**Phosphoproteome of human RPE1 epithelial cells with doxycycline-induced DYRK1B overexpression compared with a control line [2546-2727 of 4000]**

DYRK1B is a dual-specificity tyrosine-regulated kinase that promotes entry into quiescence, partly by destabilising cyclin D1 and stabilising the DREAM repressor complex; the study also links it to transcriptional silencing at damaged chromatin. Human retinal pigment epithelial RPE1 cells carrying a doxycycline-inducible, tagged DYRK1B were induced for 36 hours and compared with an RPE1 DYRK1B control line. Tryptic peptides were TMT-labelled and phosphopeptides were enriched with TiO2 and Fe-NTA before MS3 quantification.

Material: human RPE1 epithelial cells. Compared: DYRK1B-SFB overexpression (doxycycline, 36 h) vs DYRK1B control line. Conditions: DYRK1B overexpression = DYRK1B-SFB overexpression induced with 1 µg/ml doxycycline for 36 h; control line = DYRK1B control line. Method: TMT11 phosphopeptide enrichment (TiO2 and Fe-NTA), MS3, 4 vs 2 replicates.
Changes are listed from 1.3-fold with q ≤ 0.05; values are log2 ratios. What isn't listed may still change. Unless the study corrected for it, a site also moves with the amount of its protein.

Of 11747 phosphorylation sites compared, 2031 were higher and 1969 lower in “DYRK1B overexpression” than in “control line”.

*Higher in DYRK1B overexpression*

| gene | residue | accession | protein name | log2 ratio | replicates agreeing | q |
| --- | --- | --- | --- | --- | --- | --- |
| PLCL2 | T584 | Q9UPR0 | Inactive phospholipase C-like protein 2 | +0.6 | 4/4 | 0.003 |
| UBR5 | S1308 | O95071 | E3 ubiquitin-protein ligase UBR5 | +0.6 | 4/4 | 0.0003 |
| ATG4D | S15 | Q86TL0 | Cysteine protease ATG4D | +0.6 | 4/4 | 0.008 |
| RAI14 | S296 | Q9P0K7 | Ankycorbin | +0.6 | 4/4 | 0.001 |
| TNS1 | S746 | Q9HBL0 | Tensin-1 | +0.6 | 4/4 | 0.0003 |
| VCPIP1 | S998 | Q96JH7 | Deubiquitinating protein VCPIP1 | +0.6 | 4/4 | 0.0002 |
| WWC1 | T912 | Q8IX03 | Protein KIBRA | +0.6 | 4/4 | 0.002 |
| SND1 | T240 | Q7KZF4 | Staphylococcal nuclease domain-containing protein 1 | +0.6 | 4/4 | 0.003 |
| NUP214 | S1023 | P35658 | Nuclear pore complex protein Nup214 | +0.6 | 4/4 | 0.0005 |
| VCL | S795 | P18206 | Vinculin | +0.6 | 4/4 | 6e-05 |
| TNS3 | S776 | Q68CZ2 | Tensin-3 | +0.6 | 4/4 | 0.008 |
| KIDINS220 | S918 | Q9ULH0 | Kinase D-interacting substrate of 220 kDa | +0.6 | 4/4 | 0.0002 |
| BCLAF1 | S414 | Q9NYF8 | Bcl-2-associated transcription factor 1 | +0.6 | 4/4 | 0.01 |
| TBC1D1 | S237 | Q86TI0 | TBC1 domain family member 1 | +0.6 | 4/4 | 0.0004 |
| PHRF1 | S1359 | Q9P1Y6 | PHD and RING finger domain-containing protein 1 | +0.6 | 4/4 | 0.001 |
| PXN | S261 | P49023 | Paxillin | +0.6 | 4/4 | 0.003 |
| MAP4 | S822 | P27816 | Microtubule-associated protein 4 | +0.6 | 4/4 | 0.003 |
| SH3RF1 | S727 | Q7Z6J0 | E3 ubiquitin-protein ligase SH3RF1 | +0.6 | 4/4 | 0.009 |
| OXTR | S379 and/or S382 | P30559 | Oxytocin receptor | +0.6 | 4/4 | 0.004 |
| NCOA3 | S857 | Q9Y6Q9 | Nuclear receptor coactivator 3 | +0.6 | 4/4 | 0.001 |
| SF3B1 | T244 | O75533 | Splicing factor 3B subunit 1 | +0.6 | 4/4 | 0.0006 |
| TNKS1BP1 | S221 | Q9C0C2 | 182 kDa tankyrase-1-binding protein | +0.6 | 4/4 | 0.001 |
| RBM14 | T572 | Q96PK6 | RNA-binding protein 14 | +0.6 | 4/4 | 0.0008 |
| SMU1 | S2 | Q2TAY7 | WD40 repeat-containing protein SMU1 | +0.6 | 4/4 | 0.003 |
| CREB1 | S257 | P16220 | Cyclic AMP-responsive element-binding protein 1 | +0.6 | 4/4 | 0.0002 |
| EI24 | S56 | O14681 | Etoposide-induced protein 2.4 homolog | +0.6 | 4/4 | 0.0009 |
| PRKAR1A | S77 | P10644 | cAMP-dependent protein kinase type I-alpha regulatory subunit | +0.6 | 4/4 | 0.0002 |
| ZFP36L1 | S54 | Q07352 | mRNA decay activator protein ZFP36L1 | +0.6 | 4/4 | 0.003 |
| NIN | S1145 | Q8N4C6 | Ninein | +0.6 | 4/4 | 0.02 |
| DNAJC8 | S35 | O75937 | DnaJ homolog subfamily C member 8 | +0.6 | 4/4 | 0.01 |
| TTC7B | S630 | Q86TV6 | Tetratricopeptide repeat protein 7B | +0.6 | 4/4 | 0.0004 |
| ARHGEF2 | S151 | Q92974 | Rho guanine nucleotide exchange factor 2 | +0.6 | 4/4 | 0.009 |
| PDAP1 | S178 | Q13442 | 28 kDa heat- and acid-stable phosphoprotein | +0.6 | 4/4 | 0.007 |
| SCRIB | S1475 | Q14160 | Protein scribble homolog | +0.6 | 4/4 | 8e-05 |
| GAPVD1 | T458 | Q14C86 | GTPase-activating protein and VPS9 domain-containing protein 1 | +0.6 | 4/4 | 0.01 |
| MYO10 | S1883 | Q9HD67 | Unconventional myosin-X | +0.6 | 4/4 | 0.01 |
| CWC22 | S28 | Q9HCG8 | Pre-mRNA-splicing factor CWC22 homolog | +0.6 | 4/4 | 0.003 |
| MYO9B | T1346 | Q13459 | Unconventional myosin-IXb | +0.6 | 4/4 | 0.001 |
| AHNAK | S5589 | Q09666 | Neuroblast differentiation-associated protein AHNAK | +0.6 | 4/4 | 0.02 |
| CCNY | S83 | Q8ND76 | Cyclin-Y | +0.6 | 4/4 | 0.03 |
| ATXN2 | S667 | Q99700 | Ataxin-2 | +0.6 | 4/4 | 0.003 |
| AKAP8 | S323 | O43823 | A-kinase anchor protein 8 | +0.6 | 4/4 | 0.0007 |
| HSP90B1 | S447 | P14625 | Endoplasmin | +0.6 | 4/4 | 0.004 |
| TPD52L1 | S149 | Q16890 | Tumor protein D53 | +0.6 | 4/4 | 0.0009 |
| LUC7L | S336 | Q9NQ29 | Putative RNA-binding protein Luc7-like 1 | +0.6 | 4/4 | 0.0001 |
| MAP1B | S1387 | P46821 | Microtubule-associated protein 1B | +0.6 | 4/4 | 0.0006 |
| TNKS1BP1 | S1024 | Q9C0C2 | 182 kDa tankyrase-1-binding protein | +0.6 | 4/4 | 0.0009 |
| RNF123 | S711 | Q5XPI4 | E3 ubiquitin-protein ligase RNF123 | +0.6 | 4/4 | 0.0006 |
| EHMT1 | S435 | Q9H9B1 | Histone-lysine N-methyltransferase EHMT1 | +0.6 | 4/4 | 0.0004 |
| SIPA1L1 | S1393 | O43166 | Signal-induced proliferation-associated 1-like protein 1 | +0.6 | 4/4 | 0.0002 |
| TPD52L1 | S160 | Q16890 | Tumor protein D53 | +0.6 | 4/4 | 0.002 |
| HECW2 | S48 | Q9P2P5 | E3 ubiquitin-protein ligase HECW2 | +0.6 | 4/4 | 0.0002 |
| SAMTOR | S18 | Q1RMZ1 | S-adenosylmethionine sensor upstream of mTORC1 | +0.6 | 4/4 | 0.0001 |
| EPN1 | S454 | Q9Y6I3 | Epsin-1 | +0.6 | 4/4 | 0.0002 |
| ZYX | S258 | Q15942 | Zyxin | +0.6 | 4/4 | 0.003 |
| MAP7D1 | S252 | Q3KQU3 | MAP7 domain-containing protein 1 | +0.6 | 4/4 | 0.02 |
| PHLDB1 | S404 | Q86UU1 | Pleckstrin homology-like domain family B member 1 | +0.6 | 4/4 | 0.001 |
| PDXDC1 | S718 | Q6P996 | Pyridoxal-dependent decarboxylase domain-containing protein 1 | +0.6 | 4/4 | 0.001 |
| LIMA1 | S686 | Q9UHB6 | LIM domain and actin-binding protein 1 | +0.6 | 4/4 | 0.01 |
| CAMSAP1 | S563 | Q5T5Y3 | Calmodulin-regulated spectrin-associated protein 1 | +0.6 | 4/4 | 0.007 |
| PFKFB2 | S466 | O60825 | 6-phosphofructo-2-kinase/fructose-2,6-bisphosphatase 2 | +0.6 | 4/4 | 0.0003 |
| RPL27A | S68 | P46776 | Large ribosomal subunit protein uL15 | +0.6 | 4/4 | 0.02 |
| HNRNPM | S633 | P52272 | Heterogeneous nuclear ribonucleoprotein M | +0.6 | 4/4 | 0.001 |
| OSTM1 | S333 | Q86WC4 | Osteopetrosis-associated transmembrane protein 1 | +0.6 | 4/4 | 0.0003 |
| TACC3 | S250 | Q9Y6A5 | Transforming acidic coiled-coil-containing protein 3 | +0.6 | 4/4 | 0.002 |
| REEP4 | S152 | Q9H6H4 | Receptor expression-enhancing protein 4 | +0.6 | 4/4 | 0.0003 |
| SIPA1L3 | S146 | O60292 | Signal-induced proliferation-associated 1-like protein 3 | +0.6 | 4/4 | 0.0007 |
| ZNF608 | S964 | Q9ULD9 | Zinc finger protein 608 | +0.6 | 4/4 | 0.004 |
| PHC2 | S751 | Q8IXK0 | Polyhomeotic-like protein 2 | +0.6 | 4/4 | 0.009 |
| DOCK7 | S439 | Q96N67 | Dedicator of cytokinesis protein 7 | +0.6 | 4/4 | 0.01 |
| USP5 | S779 | P45974 | Ubiquitin carboxyl-terminal hydrolase 5 | +0.6 | 4/4 | 0.005 |
| TREX1 | S167 | Q9NSU2 | Three-prime repair exonuclease 1 | +0.6 | 4/4 | 0.004 |
| ASCC2 | T233 | Q9H1I8 | Activating signal cointegrator 1 complex subunit 2 | +0.6 | 4/4 | 0.01 |
| ABLIM1 | S431 | O14639 | Actin-binding LIM protein 1 | +0.6 | 4/4 | 7e-05 |
| EYA3 | S262 | Q99504 | Protein phosphatase EYA3 | +0.6 | 4/4 | 0.005 |
| HGH1 | T388 | Q9BTY7 | Protein HGH1 homolog | +0.6 | 4/4 | 0.002 |
| PDCD4 | S457 | Q53EL6 | Programmed cell death protein 4 | +0.6 | 4/4 | 9e-05 |
| PTPN12 | T519 | Q05209 | Tyrosine-protein phosphatase non-receptor type 12 | +0.6 | 4/4 | 0.0002 |
| NEK1 | S436 | Q96PY6 | Serine/threonine-protein kinase Nek1 | +0.6 | 4/4 | 0.04 |
| LIMA1 | S609 | Q9UHB6 | LIM domain and actin-binding protein 1 | +0.6 | 4/4 | 0.0007 |
| CWC22 | S866 | Q9HCG8 | Pre-mRNA-splicing factor CWC22 homolog | +0.6 | 4/4 | 0.02 |
| MAGED2 | S265 | Q9UNF1 | Melanoma-associated antigen D2 | +0.6 | 4/4 | 0.02 |
| CARS1 | S34 | P49589 | Cysteine--tRNA ligase, cytoplasmic | +0.6 | 4/4 | 0.003 |
| MAST2 | S148 | Q6P0Q8 | Microtubule-associated serine/threonine-protein kinase 2 | +0.6 | 4/4 | 0.02 |
| ZC3H13 | S325 | Q5T200 | Zinc finger CCCH domain-containing protein 13 | +0.6 | 4/4 | 0.02 |
| SNTB2 | S395 | Q13425 | Beta-2-syntrophin | +0.6 | 4/4 | 0.01 |
| FOXK1 | S416 | P85037 | Forkhead box protein K1 | +0.6 | 4/4 | 0.0006 |
| SPTBN1 | S2197 | Q01082 | Spectrin beta chain, non-erythrocytic 1 | +0.6 | 4/4 | 0.008 |
| RIPK2 | S531 | O43353 | Receptor-interacting serine/threonine-protein kinase 2 | +0.6 | 4/4 | 0.0003 |
| FYTTD1 | S16 | Q96QD9 | UAP56-interacting factor | +0.6 | 4/4 | 0.0002 |
| MAP2 | S654 | P11137 | Microtubule-associated protein 2 | +0.6 | 4/4 | 0.01 |

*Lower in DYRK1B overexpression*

| symbol | site | protein id | protein name | log2 ratio | replicates agreeing | q |
| --- | --- | --- | --- | --- | --- | --- |
| IWS1 | S196 and/or S198 | Q96ST2 | Protein IWS1 homolog | -0.6 | 4/4 | 0.002 |
| RBM12B | S839 | Q8IXT5 | RNA-binding protein 12B | -0.6 | 4/4 | 0.03 |
| BAZ1B | S189 | Q9UIG0 | Tyrosine-protein kinase BAZ1B | -0.6 | 4/4 | 0.008 |
| GIGYF2 | S275 | Q6Y7W6 | GRB10-interacting GYF protein 2 | -0.6 | 4/4 | 0.002 |
| SURF6 | S138 | O75683 | Surfeit locus protein 6 | -0.6 | 4/4 | 0.002 |
| MED26 | S314 | O95402 | Mediator of RNA polymerase II transcription subunit 26 | -0.6 | 4/4 | 0.02 |
| KCMF1 | S145 | Q9P0J7 | E3 ubiquitin-protein ligase KCMF1 | -0.6 | 4/4 | 0.02 |
| MAP7D1 | S544 | Q3KQU3 | MAP7 domain-containing protein 1 | -0.6 | 4/4 | 7e-05 |
| COBLL1 | S1070 | Q53SF7 | Cordon-bleu protein-like 1 | -0.6 | 4/4 | 0.003 |
| DYNC1I2 | S97 | Q13409 | Cytoplasmic dynein 1 intermediate chain 2 | -0.6 | 4/4 | 0.0005 |
| MTDH | S308 | Q86UE4 | Protein LYRIC | -0.6 | 4/4 | 0.0003 |
| DNAJC19 | S70 | Q96DA6 | Mitochondrial import inner membrane translocase subunit TIM14 | -0.6 | 4/4 | 0.02 |
| ANKRD17 | S2067 | O75179 | Ankyrin repeat domain-containing protein 17 | -0.6 | 4/4 | 0.01 |
| BUD13 | S358 | Q9BRD0 | BUD13 homolog | -0.6 | 4/4 | 0.0001 |
| AJUBA | S137 | Q96IF1 | LIM domain-containing protein ajuba | -0.6 | 4/4 | 0.0004 |
| AHNAK | S177 | Q09666 | Neuroblast differentiation-associated protein AHNAK | -0.6 | 4/4 | 8e-05 |
| HPS5 | S695 | Q9UPZ3 | BLOC-2 complex member HPS5 | -0.6 | 4/4 | 0.0003 |
| PHF12 | T877 | Q96QT6 | PHD finger protein 12 | -0.6 | 4/4 | 0.02 |
| AFF4 | S1058 | Q9UHB7 | AF4/FMR2 family member 4 | -0.6 | 4/4 | 0.0002 |
| KAT7 | S53 | O95251 | Histone acetyltransferase KAT7 | -0.6 | 4/4 | 0.003 |
| ZNF574 | S164 | Q6ZN55 | Zinc finger protein 574 | -0.6 | 4/4 | 0.02 |
| CD44 | S718 | P16070 | CD44 antigen | -0.6 | 4/4 | 0.02 |
| FOXC2 | S240 | Q99958 | Forkhead box protein C2 | -0.6 | 4/4 | 0.0009 |
| DENND4A | S731 | Q7Z401 | C-myc promoter-binding protein | -0.6 | 4/4 | 0.001 |
| PPM1G | S201 | O15355 | Protein phosphatase 1G | -0.6 | 4/4 | 0.002 |
| UTRN | S1405 | P46939 | Utrophin | -0.6 | 4/4 | 0.0002 |
| PLEC | S125 | Q15149 | Plectin | -0.6 | 4/4 | 0.0001 |
| INSYN2B | S102 | A6NMK8 | Protein INSYN2B | -0.6 | 4/4 | 0.002 |
| COIL | S271 | P38432 | Coilin | -0.6 | 4/4 | 0.001 |
| CAP2 | S312 | P40123 | Adenylyl cyclase-associated protein 2 | -0.6 | 4/4 | 0.0002 |
| GPATCH8 | S1081 | Q9UKJ3 | G patch domain-containing protein 8 | -0.6 | 4/4 | 0.02 |
| C2CD5 | T285 | Q86YS7 | C2 domain-containing protein 5 | -0.6 | 4/4 | 0.009 |
| SRSF1 | S205 | Q07955 | Serine/arginine-rich splicing factor 1 | -0.6 | 4/4 | 0.005 |
| SMPD4 | S792 | Q9NXE4 | Sphingomyelin phosphodiesterase 4 | -0.6 | 4/4 | 0.0008 |
| ARL6IP4 | S41 | Q66PJ3 | ADP-ribosylation factor-like protein 6-interacting protein 4 | -0.6 | 4/4 | 0.007 |
| RIMS1 | Y428 and/or S429 | Q86UR5 | Regulating synaptic membrane exocytosis protein 1 | -0.6 | 4/4 | 0.004 |
| MCM4 | S26 | P33991 | DNA replication licensing factor MCM4 | -0.6 | 4/4 | 0.0001 |
| RASA3 | S833 | Q14644 | Ras GTPase-activating protein 3 | -0.6 | 4/4 | 0.0003 |
| FGD4 | S141 | Q96M96 | FYVE, RhoGEF and PH domain-containing protein 4 | -0.6 | 4/4 | 0.001 |
| MKI67 | S1207 | P46013 | Proliferation marker protein Ki-67 | -0.6 | 4/4 | 0.006 |
| EPB41L2 | S614 | O43491 | Band 4.1-like protein 2 | -0.6 | 4/4 | 0.007 |
| RPA1 | S140 | P27694 | Replication protein A 70 kDa DNA-binding subunit | -0.5 | 4/4 | 0.03 |
| MED24 | S873 | O75448 | Mediator of RNA polymerase II transcription subunit 24 | -0.5 | 4/4 | 0.0007 |
| MPRIP | T210 | Q6WCQ1 | Myosin phosphatase Rho-interacting protein | -0.5 | 4/4 | 0.03 |
| PHLDA2 | S42 | Q53GA4 | Pleckstrin homology-like domain family A member 2 | -0.5 | 4/4 | 0.002 |
| NAV2 | S1319 | Q8IVL1 | Neuron navigator 2 | -0.5 | 4/4 | 0.003 |
| RIF1 | S1688 | Q5UIP0 | Telomere-associated protein RIF1 | -0.5 | 4/4 | 0.001 |
| GORASP2 | T415 | Q9H8Y8 | Golgi reassembly-stacking protein 2 | -0.5 | 4/4 | 0.002 |
| SPTBN1 | S2341 | Q01082 | Spectrin beta chain, non-erythrocytic 1 | -0.5 | 4/4 | 0.0004 |
| PCDH7 | S989 | O60245 | Protocadherin-7 | -0.5 | 4/4 | 0.0004 |
| SLU7 | S215 | O95391 | Pre-mRNA-splicing factor SLU7 | -0.5 | 4/4 | 0.0005 |
| ANLN | S553 | Q9NQW6 | Anillin | -0.5 | 4/4 | 0.006 |
| JPT2 | S97 | Q9H910 | Jupiter microtubule associated homolog 2 | -0.5 | 4/4 | 0.0003 |
| NUFIP2 | S214 | Q7Z417 | FMR1-interacting protein NUFIP2 | -0.5 | 4/4 | 8e-05 |
| PABIR2 | S50 | Q7Z309 | PABIR family member 2 | -0.5 | 4/4 | 0.0002 |
| POM121C | S370 | A8CG34 | Nuclear envelope pore membrane protein POM 121C | -0.5 | 4/4 | 0.03 |
| CBLB | S480 | Q13191 | E3 ubiquitin-protein ligase CBL-B | -0.5 | 4/4 | 0.001 |
| SMARCC2 | S347 | Q8TAQ2 | SWI/SNF complex subunit SMARCC2 | -0.5 | 4/4 | 0.001 |
| NEPRO | S265 | Q6NW34 | Nucleolus and neural progenitor protein | -0.5 | 4/4 | 0.04 |
| TJP2 | S440 | Q9UDY2 | Tight junction protein 2 | -0.5 | 4/4 | 0.001 |
| AKAP17A | S537 | Q02040 | A-kinase anchor protein 17A | -0.5 | 4/4 | 0.0004 |
| FLNA | S1459 | P21333 | Filamin-A | -0.5 | 4/4 | 0.05 |
| NCOR2 | S1971 | Q9Y618 | Nuclear receptor corepressor 2 | -0.5 | 4/4 | 0.002 |
| PHF8 | S880 | Q9UPP1 | Histone lysine demethylase PHF8 | -0.5 | 4/4 | 0.0002 |
| AHNAK | S561 | Q09666 | Neuroblast differentiation-associated protein AHNAK | -0.5 | 4/4 | 0.0008 |
| SRSF9 | S208 | Q13242 | Serine/arginine-rich splicing factor 9 | -0.5 | 4/4 | 0.001 |
| OTUD4 | S1006 | Q01804 | OTU domain-containing protein 4 | -0.5 | 4/4 | 0.0002 |
| MORC2 | S777 | Q9Y6X9 | ATPase MORC2 | -0.5 | 4/4 | 0.02 |
| C9orf78 | S15 | Q9NZ63 | Splicing factor C9orf78 | -0.5 | 4/4 | 0.0002 |
| SPECC1L | S385 | Q69YQ0 | Cytospin-A | -0.5 | 4/4 | 0.05 |
| NUP35 | T273 | Q8NFH5 | Nucleoporin NUP35 | -0.5 | 4/4 | 0.008 |
| FOSL1 | S191 | P15407 | Fos-related antigen 1 | -0.5 | 4/4 | 0.005 |
| CTNND1 | S857 | O60716 | Catenin delta-1 | -0.5 | 4/4 | 0.0005 |
| MFAP1 | S81 | P55081 | Microfibrillar-associated protein 1 | -0.5 | 4/4 | 0.003 |
| ZNF687 | S433 | Q8N1G0 | Zinc finger protein 687 | -0.5 | 4/4 | 0.0008 |
| DEK | T13 | P35659 | Protein DEK | -0.5 | 4/4 | 0.0006 |
| MPRIP | S224 | Q6WCQ1 | Myosin phosphatase Rho-interacting protein | -0.5 | 4/4 | 0.002 |
| CDCA2 | T294 | Q69YH5 | Cell division cycle-associated protein 2 | -0.5 | 4/4 | 0.02 |
| ADAT1 | S191 | Q9BUB4 | tRNA-specific adenosine deaminase 1 | -0.5 | 4/4 | 0.004 |
| BOD1L1 | S1531 | Q8NFC6 | Biorientation of chromosomes in cell division protein 1-like 1 | -0.5 | 4/4 | 0.001 |
| SEPTIN9 | T42 | Q9UHD8 | Septin-9 | -0.5 | 4/4 | 0.0009 |
| TMEM45A | S271 | Q9NWC5 | Transmembrane protein 45A | -0.5 | 4/4 | 0.0002 |
| RBM3 | S114 | P98179 | RNA-binding protein 3 | -0.5 | 4/4 | 0.002 |
| KMT2C | S1987 | Q8NEZ4 | Histone-lysine N-methyltransferase 2C | -0.5 | 4/4 | 0.002 |
| ZC3H14 | S620 | Q6PJT7 | Zinc finger CCCH domain-containing protein 14 | -0.5 | 4/4 | 0.002 |
| FAM83G | S610 | A6ND36 | Protein FAM83G | -0.5 | 4/4 | 0.04 |
| NOLC1 | S508 | Q14978 | Nucleolar and coiled-body phosphoprotein 1 | -0.5 | 4/4 | 0.002 |
| RNF169 | S423 | Q8NCN4 | E3 ubiquitin-protein ligase RNF169 | -0.5 | 4/4 | 0.0002 |
| TASOR | S1103 | Q9UK61 | Protein TASOR | -0.5 | 4/4 | 0.001 |
| UHRF1 | S91 | Q96T88 | E3 ubiquitin-protein ligase UHRF1 | -0.5 | 4/4 | 0.002 |
| STX4 | S15 | Q12846 | Syntaxin-4 | -0.5 | 4/4 | 0.0002 |